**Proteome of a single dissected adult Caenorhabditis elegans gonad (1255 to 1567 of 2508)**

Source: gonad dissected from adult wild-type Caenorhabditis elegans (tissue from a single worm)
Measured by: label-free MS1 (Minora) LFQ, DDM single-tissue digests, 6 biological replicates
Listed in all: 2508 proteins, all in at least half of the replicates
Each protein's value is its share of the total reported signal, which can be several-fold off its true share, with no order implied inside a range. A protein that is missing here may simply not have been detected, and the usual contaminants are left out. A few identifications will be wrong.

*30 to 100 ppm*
gene name	protein id	protein
2O16	G5EC67	2O16
acdh-10	Q22347	Probable medium-chain specific acyl-CoA dehydrogenase 10, mitochondrial
acdh-13	H2KYN3	Acyl CoA DeHydrogenase
acdh-7	Q22781	Acyl CoA DeHydrogenase
adh-1	Q17334	Alcohol dehydrogenase 1
apb-1	Q9N4F3	AP complex subunit beta
arx-1	Q9N4I0	Actin-related protein 3
arx-3	A0A3P6PCS5	Actin-related protein 2/3 complex subunit
arx-6	P58798	Probable actin-related protein 2/3 complex subunit 4
asg-2	Q18803	Probable ATP synthase subunit g 2, mitochondrial
ath-1	A0A061ACY0	palmitoyl-protein hydrolase
B0464.6	Q03564	Uncharacterized protein B0464.6
bcat-1	P54688	Branched-chain-amino-acid aminotransferase, cytosolic
C01B10.8	Q17539	Methyltranfer_dom domain-containing protein
C04H5.1	O45241	Multifunctional methyltransferase subunit TRM112-like protein
C14C10.5	Q17971	Proteasome activator complex subunit 4
C16C10.2	Q09462	Probable U3 small nucleolar RNA-associated protein 11
C27F2.4	Q18257	Methyltransferase BUD23
C34E10.10	Q95QS4	rRNA-processing protein UTP23 homolog
C42D4.1	Q18577	DUF148 domain-containing protein
C46A5.6	Q18650	Uncharacterized protein
C48B4.10	P34364	Uncharacterized protein C48B4.10
cap-2	P34686	F-actin-capping protein subunit beta
ccf-1	Q17345	CCR4-NOT transcription complex subunit 7
ccg-1	Q9NA39	Conserved Cysteine/Glycine domain protein
cdc-37	O02108	Probable Hsp90 co-chaperone cdc37
cdc-73	Q9N5U5	Cell division cycle protein 73
cdd-1	Q22922	Cytidine deaminase
cdd-2	Q20628	Cytidine deaminase
CELE_D1054.8	Q18946	DeHydrogenases, Short chain
CELE_D2005.4	Q93410	TPR_REGION domain-containing protein
CELE_E04F6.8	Q19063	Cuticle protein
CELE_E04F6.9	Q19064	Periplasmic protein
CELE_F10E9.11	Q95QL6	rRNA-processing protein FYV7
CELE_F13G3.10	G5ECC1	HYPK_UBA domain-containing protein
CELE_F25E2.2	G4SF79	ShKT domain-containing protein
CELE_F25H2.4	Q93568	MPN domain-containing protein
CELE_F28B3.10	Q95R11	Chloride channel protein CLC-d
CELE_F28C6.8	I2HA91	Phosphatidylglycerophosphatase and protein-tyrosine phosphatase 1
CELE_F30A10.9	Q93638	PINc domain-containing protein
CELE_F35G12.12	Q20058	26S proteasome non-ATPase regulatory subunit 5
CELE_F38A5.2	H2KZA2	TraB domain-containing protein
CELE_F48C1.6	O01572	OCIA domain-containing protein
CELE_F48E3.4	Q9GPA1	Peptidase S1 domain-containing protein
CELE_F48E8.3	Q09567	FAD_binding_2 domain-containing protein
CELE_F58B4.5	Q20974	CHK domain-containing protein
CELE_H06H21.8	Q7YXH1	CHK domain-containing protein
CELE_K07A1.10	P90915	Growth arrest and DNA damage-inducible proteins-interacting protein 1
CELE_K08F4.3	Q21352	Translocon-associated protein subunit beta
CELE_K09E2.3	Q21392	DUF1513 domain-containing protein
CELE_M02H5.8	A0A0K3AVS5	30S ribosomal protein S15
CELE_R02F2.9	Q95QC2	RF_PROK_I domain-containing protein
CELE_R11H6.5	O62349	DZF domain-containing protein
CELE_T05H4.10	O16515	NopRA1 domain-containing protein
CELE_T13F3.6	O18089	DUF19 domain-containing protein
CELE_T14G8.3	Q22515	Hypoxia up-regulated protein 1
CELE_T21H3.1	H2KZV5	Lipase_3 domain-containing protein
CELE_W01A11.1	Q23068	Epoxide hydrolase
CELE_W04C9.2	Q9TZE0	MICOS complex subunit MIC13
CELE_Y111B2A.2	Q9BHL9	COX6C domain-containing protein
CELE_Y17G7B.12	Q9XXI3	RNA exonuclease 4
CELE_Y54E10A.6	Q9N3F2	B3_4 domain-containing protein
CELE_Y54F10AR.1	Q965T2	Phosphatidylinositol transfer protein
CELE_Y54H5A.2	Q9BL64	Protein HGH1 homolog
CELE_Y69A2AR.3	Q95XG6	NADH dehydrogenase [ubiquinone] flavoprotein 3, mitochondrial
CELE_Y71G12B.10	Q95XN1	hydroxymethylglutaryl-CoA lyase
CELE_Y92H12BR.2	Q9BPN9	Chromatin target of PRMT1 protein C-terminal domain-containing protein
CELE_ZC247.1	G5EBP5	63 kDa sperm flagellar membrane protein
CELE_ZK829.7	Q23624	PKS_ER domain-containing protein
cfim-2	C1P629	Cleavage Factor IM (CFIm) homolog
cids-1	P34281	CID domain-containing protein 1
cids-2	A5Z2V1	CID domain-containing protein
cpi-2	G5ECM9	Cystatin cpi-2
cpn-4	O44727	Calponin-homology (CH) domain-containing protein
cps-6	Q95NM6	Endonuclease G, mitochondrial
crn-3	G5EBX6	Exosome complex component 10 homolog
csn-4	Q9N359	COP9 signalosome complex subunit 4
ctsa-1.2	P52715	Serine carboxypeptidase ctsa-1.2
cyn-12	Q18445	Peptidyl-prolyl cis-trans isomerase
cysl-1	Q93244	Cysteine synthase 1
dbt-1	Q23571	Lipoamide acyltransferase component of branched-chain alpha-keto acid dehydrogenase complex, mitochondrial
ddx-23	Q95QN2	RNA helicase
dhs-13	O16619	DeHydrogenases, Short chain
dhs-3	A5JYX5	Protein dhs-3
dim-1	Q18066	Disorganized muscle protein 1
disl-2	Q09568	DIS3-like exonuclease 2
dlat-2	O45279	2-oxoacid_dh domain-containing protein
dli-1	G5ED34	Dynein light intermediate chain
dnj-30	Q95Y44	J domain-containing protein
dnj-9	P91243	J domain-containing protein
dpf-4	Q19086	Peptidase_S9 domain-containing protein
dut-1	G5EET2	Deoxyuridinetriphosphatase
dylt-1	Q19416	DYnein Light chain (Tctex type)
eak-7	Q21342	TLDc domain-containing protein
ebp-2	Q9XXA2	Microtubule End Binding Protein
ecps-1	Q18983	ECm29 Proteasome adaptor and Scaffold
edc-3	Q21740	DFDF domain-containing protein
elc-1	Q9BKS1	Elongin-C
exos-1	Q9XXD2	Exosome complex component CSL4 homolog
exos-2	Q95XD0	Exosome complex component RRP4 homolog
F10E9.4	P34398	Uncharacterized protein F10E9.4
F37F2.2	O61749	Probable signal recognition particle 19 kDa protein
F44B9.8	P34429	Probable replication factor C subunit 5
F54A3.5	Q9N4K0	MICOS complex subunit Mic10
F54D5.7	Q20772	Probable glutaryl-CoA dehydrogenase, mitochondrial
fipp-1	A0A164D3G3	Pre-mRNA 3'-end-processing factor FIP1
glrx-5	Q9XTU9	Glutaredoxin domain-containing protein
gop-3	P46576	SAM50-like protein gop-3
gpdh-3	P90795	Probable glycerol-3-phosphate dehydrogenase, mitochondrial
gst-39	Q9NAB0	Glutathione S-Transferase
gst-5	Q09596	Probable glutathione S-transferase 5
hacd-1	O44608	Hydroxy-Acyl-CoA Dehydrogenase
hil-2	P15796	Histone H1.2
his-74	Q27532	Histone H3.3-like type 2
hrpf-1	Q9BIB7	HnRNP F homolog
hsp-17	Q20660	SHSP domain-containing protein
hsp-25	Q17849	SHSP domain-containing protein
htp-2	Q95XC8	HORMA domain-containing protein
imp-2	P49049	Intramembrane protease 2
isw-1	P41877	Chromatin-remodeling complex ATPase chain isw-1
K12H4.7	P34528	Putative serine protease K12H4.7
kin-2	P30625	cAMP-dependent protein kinase regulatory subunit
lec-3	Q09581	32 kDa beta-galactoside-binding lectin lec-3
lec-4	Q18625	Galectin
lem-2	Q9XTB5	LEM protein 2
let-611	Q8IG67	DNA-directed RNA polymerase III subunit RPC3
let-858	Q17336	Pre-mRNA-splicing factor CWC22 homolog
lmp-1	Q11117	LAMP family protein lmp-1
lotr-1	A5Z2T6	Lotus (LOTUS) and TudoR domain containing
lpd-9	Q22641	LiPid Depleted
lsm-4	Q19952	Probable U6 snRNA-associated Sm-like protein LSm4
lsm-6	Q95XN6	Sm domain-containing protein
lsm-7	Q23543	Sm domain-containing protein
marb-1	Q20062	Isochorismatase domain-containing protein
mcm-6	P34647	DNA replication licensing factor mcm-6
mct-2	Q9UAT3	MFS domain-containing protein
mec-12	P91910	Tubulin alpha-3 chain
misc-1	P90992	Mitochondrial 2-oxoglutarate/malate carrier protein
mpk-1	P39745	Mitogen-activated protein kinase mpk-1
mrpl-10	Q21083	Mitochondrial Ribosomal Protein, Large
mrpl-11	P34264	Large ribosomal subunit protein uL11m
mrpl-18	P34378	Large ribosomal subunit protein uL18m
mrpl-23	Q9GYS9	Large ribosomal subunit protein uL23m
mrpl-34	O02220	L51_S25_CI-B8 domain-containing protein
mrpl-38	Q9BL86	Mitochondrial Ribosomal Protein, Large
mrpl-4	O17005	Mitochondrial Ribosomal Protein, Large
mrpl-47	Q2L6V2	Mitochondrial Ribosomal Protein, Large
mrpl-49	Q21939	Large ribosomal subunit protein mL49
mrpl-50	Q22623	39S ribosomal protein L50, mitochondrial
mrpl-51	Q22438	Large ribosomal subunit protein mL51
mrpl-53	Q7YX52	Mitochondrial Ribosomal Protein, Large
mrps-11	Q23155	Mitochondrial Ribosomal Protein, Small
mtrr-1	Q17574	Methionine synthase reductase
mup-2	Q27371	Troponin T
ndub-2	Q20412	Probable NADH dehydrogenase [ubiquinone] 1 beta subcomplex subunit 2, mitochondrial
nduo-1	P24887	NADH-ubiquinone oxidoreductase chain 1
ned-8	Q93725	Ubiquitin-like protein NEDD8
nkb-3	Q9XUY5	Probable sodium/potassium-transporting ATPase subunit beta-3
nlt-1	Q23655	Non-specific lipid-transfer protein-like 1
npl-4.2	Q95QZ9	Nuclear protein localization protein 4 homolog 2
npp-14	Q17602	Nuclear pore complex protein 14
npp-2	Q22078	Nuclear pore complex protein Nup85
npp-22	Q8I4N3	Nucleoporin ndc-1
npp-24	Q09372	Protein npp-24
npp-3	Q21436	Nuclear Pore complex Protein
npp-4	Q9XWK3	Nuclear Pore complex Protein
pabp-2	Q93233	RRM domain-containing protein
pafo-1	P90783	RNA polymerase II-associated factor 1 homolog
pfd-1	Q17827	Probable prefoldin subunit 1
pinn-4	Q9NAF9	Peptidyl-prolyl cis-trans isomerase
plrg-1	G5EEL2	WD_REPEATS_REGION domain-containing protein
pnp-1	U4PSA1	Purine nucleoside phosphorylase
pph-5	Q9NES8	Serine/threonine-protein phosphatase 5
pptr-1	O18178	Serine/threonine-protein phosphatase 2A regulatory subunit pptr-1
ppw-2	Q9N585	Piwi-like protein
pqn-27	O02238	Prion-like-(Q/N-rich)-domain-bearing protein
pqn-87	G2HK03	MATH domain-containing protein
prmt-5	P46580	Protein arginine N-methyltransferase 5
prp-31	Q9N592	U4/U6 small nuclear ribonucleoprotein Prp31
prx-19	P34453	Putative peroxisomal biogenesis factor 19
pud-4	M1ZJ62	PUD1_2 domain-containing protein
puf-5	Q20757	Pumilio domain-containing protein 5
R102.4	Q21890	Uncharacterized protein R102.4
R12E2.11	O61790	Orotate phosphoribosyltransferase
rab-35	Q9U2C3	RAB family
rbm-39	Q9N368	RNA Binding Motif protein homolog
rfc-2	O44175	AAA domain-containing protein
rha-2	P34305	Putative ATP-dependent RNA helicase rha-2
romo-1	Q93511	Reactive oxygen species modulator 1
rpb-3	Q93338	RPOLD domain-containing protein
rpb-7	Q9N3C9	DNA-directed RNA polymerase II subunit RPB7
rpl-11.2	Q19162	Large ribosomal subunit protein uL5B
rsks-1	Q9NAH6	Ribosomal protein S6 kinase beta
rsp-4	Q09511	Probable splicing factor, arginine/serine-rich 4
sams-3	P50305	Probable S-adenosylmethionine synthase 3
sart-1	O01524	SNU (Yeast Small NUclear ribonucleoprotein associated) homolog
sdha-1	Q09508	Succinate dehydrogenase [ubiquinone] flavoprotein subunit, mitochondrial
sec-11	Q9N3D0	Signal peptidase complex catalytic subunit SEC11
sec-24.1	Q19371	Yeast SEC homolog
sel-9	O17528	Suppressor/enhancer of lin-12 protein 9
semo-1	Q9XXF9	SELENBP1 ortholog with Methanethiol Oxidase activity
sftb-6	Q8ITY4	Splicing factor 3B subunit 6-like protein
skpo-1	Q20616	Peroxidase skpo-1
skr-18	Q8WSN2	Skp1-related protein
smc-4	Q20060	Structural maintenance of chromosomes protein 4
smr-1	Q95Y51	SMN (Survival of Motor Neuron protein) Related
smu-1	G5EEG7	Smu-1 suppressor of mec-8 and unc-52 protein
snrp-40.2	O02097	WD_REPEATS_REGION domain-containing protein
spp-14	Q2XN18	Saposin B-type domain-containing protein
srp-7	A9Z1L1	SERPIN domain-containing protein
syp-3	O62238	Synaptonemal complex protein 3
syp-5	Q9N3E8	PH domain-containing protein
T13F2.2	Q94045	Putative RNA polymerase II transcriptional coactivator
T20B12.7	P41847	Anamorsin homolog
tba-4	G5EDD4	Tubulin alpha chain
tbca-1	Q95XR1	Tubulin-specific chaperone A
timm-17B.1	O44477	Probable mitochondrial import inner membrane translocase subunit tim-17B.1
tin-44	O02161	Probable mitochondrial import inner membrane translocase subunit tin-44
tost-1	Q18490	Protein tost-1
trap-2	Q22169	Translocon-associated protein subunit beta
ttr-14	Q22192	TransThyretin-Related family domain
ttr-17	Q9XWL1	TransThyretin-Related family domain
ttr-45	Q2EEM8	TransThyretin-Related family domain
ttr-48	Q23378	TransThyretin-Related family domain
ttr-51	O62289	TransThyretin-Related family domain
txdc-9	Q11183	Thioredoxin domain-containing protein 9
ubc-18	Q21633	Ubiquitin-conjugating enzyme E2 ubc-18
ubql-1	G5EFF7	Ubiquilin
ufm-1	P34661	Ubiquitin-fold modifier 1
uggt-1	Q9GPA0	UDP-Glucose Glycoprotein glucosylTransferase
vha-10	P91303	Probable V-type proton ATPase subunit G
vha-14	P34462	V-type proton ATPase subunit D
vha-2	C0HLB4	V-type proton ATPase 16 kDa proteolipid subunit c 3
vha-9	Q23680	Probable V-type proton ATPase subunit F
vps-32.1	Q18886	Related to yeast Vacuolar Protein Sorting factor
W03F9.1	O16999	Zinc finger protein ZPR1 homolog
W09H1.5	O45903	Enoyl-[acyl-carrier-protein] reductase, mitochondrial
Y37D8A.2	Q9XWV2	Putative phospholipase B-like 1
zwl-1	Q95XP9	Protein zwilch homolog
zyg-12	Q23529	Zygote defective protein 12
zyg-9	G5EEM5	Zygote defective protein 9

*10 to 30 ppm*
gene	protein id	protein name
asp-2	Q86NE0	Peptidase A1 domain-containing protein
C26F1.3	Q18232	Uncharacterized protein C26F1.3
C35A5.8	Q18476	Exportin-7
cdk-1	P34556	Cyclin-dependent kinase 1
CELE_F07A11.5	Q19133	Ribokinase
CELE_F08F8.7	Q95ZW2	Ribulose-phosphate 3-epimerase
CELE_F33A8.4	O62214	CTCHY-type domain-containing protein
CELE_F35D11.4	Q20034	CYTH domain-containing protein
CELE_H14E04.2	H2L0A6	Nucleoside phosphorylase domain-containing protein
CELE_K07F5.14	Q21298	NUC153 domain-containing protein
CELE_R53.5	Q22020	Peroxiredoxin-like 2 activated in M-CSF stimulated monocytes
CELE_R74.8	O45722	RING-type domain-containing protein
CELE_Y11D7A.10	Q9U2R7	NADH dehydrogenase [ubiquinone] 1 alpha subcomplex subunit 4
CELE_Y38E10A.24	Q9NAI7	Complex I-B12
CELE_Y39A1A.3	G5EEN7	Sjogren's syndrome/scleroderma autoantigen 1 (Autoantigen p27)
CELE_Y47G6A.18	Q9N3S8	Golgi phosphoprotein 3 homolog sauron
CELE_Y62H9A.5	Q9XWS6	Conserved secreted protein
cest-25	Q9BL43	COesterase domain-containing protein
cest-33	Q07085	Esterase cest-33
cht-3	Q18143	Chitinase-like protein C25A8.4
cisd-3.1	Q9U3A1	CDGSH Iron Sulfur Domain protein homolog
coq-5	P34666	2-methoxy-6-polyprenyl-1,4-benzoquinol methylase, mitochondrial
cox-15	Q22251	Cytochrome OXidase assembly protein
cpf-1	Q19864	Cleavage stimulation factor 50 kDa subunit
cpr-9	Q20950	Pept_C1 domain-containing protein
csc-1	O45952	Chromosome segregation and cytokinesis defective protein 1
cul-1	Q17389	Cullin-1
cul-3	Q17391	Cullin-3
cyn-9	Q09637	Peptidyl-prolyl cis-trans isomerase 9
ech-2	D1MN80	Enoyl-CoA Hydratase
fnta-1	O44501	FarNesylTransferase, Alpha subunit
gcs-1	Q20117	Glutamate--cysteine ligase
gpc-2	G5ECT6	G protein gamma domain-containing protein
gst-13	Q22814	Glutathione S-Transferase
gst-28	Q9NAB2	Glutathione S-Transferase
gut-2	P92022	U6 snRNA-associated Sm-like protein LSm2
ife-2	Q21693	Eukaryotic translation initiation factor 4E-2
let-502	P92199	Rho-associated protein kinase let-502
lys-1	O62415	Lysozyme-like protein 1
mcm-2	Q9XXI9	DNA replication licensing factor MCM2
mog-5	Q09530	Probable pre-mRNA-splicing factor ATP-dependent RNA helicase mog-5
mppb-1	Q23295	Mitochondrial-processing peptidase subunit beta
mrpl-1	Q7KPW7	Mitochondrial Ribosomal Protein, Large
mrpl-13	Q95QL2	Mitochondrial Ribosomal Protein, Large
mrpl-17	Q9N3F3	39S ribosomal protein L17, mitochondrial
mrpl-30	Q9UA63	Mitochondrial Ribosomal Protein, Large
mrpl-39	Q4W5T0	Mitochondrial Ribosomal Protein, Large
mrpl-54	O17839	Mitochondrial Ribosomal Protein, Large
nra-4	H2KYE0	Nicotinic receptor-associated protein 4
perm-1	Q22090	PERMeable eggshell
pges-2	Q21925	Prostaglandin E synthase 2
prp-3	Q21486	Yeast PRP (Splicing factor) related
rap-1	Q18246	Ras-related protein Rap-1
rho-1	Q22038	Ras-like GTP-binding protein rhoA
rmd-1	P34560	Regulator of microtubule dynamics protein 1
rpb-11	Q9XVH6	Probable DNA-directed RNA polymerase II subunit RPB11
rpb-9	Q965S0	DNA-directed RNA polymerase II subunit rpb-9
sfa-1	G5EF97	Branchpoint-bridging protein
smg-2	O76512	Regulator of nonsense transcripts 1
spk-1	Q03563	Serine/threonine-protein kinase spk-1
spl-1	Q9Y194	Sphingosine-1-phosphate lyase
sut-2	Q95XU6	Zinc finger CCCH domain-containing protein 14
T26C12.1	O61856	2-hydroxyacyl-CoA lyase 2
taap-1	Q21525	TAil-Anchored Protein
ttll-12	Q09512	Tubulin--tyrosine ligase-like protein 12
ttr-41	Q86NH9	TransThyretin-Related family domain
ttr-6	O17345	TransThyretin-Related family domain
ubxn-6	Q8WTJ4	UBX domain-containing protein 6
ucr-2.1	G5EDD1	Ubiquinol-Cytochrome c oxidoReductase complex
vha-19	Q9TYW1	V-type proton ATPase subunit S1
ZC434.4	Q23314	Ribosomal RNA-processing protein 7 homolog
ztf-4	Q9TZI2	RRM domain-containing protein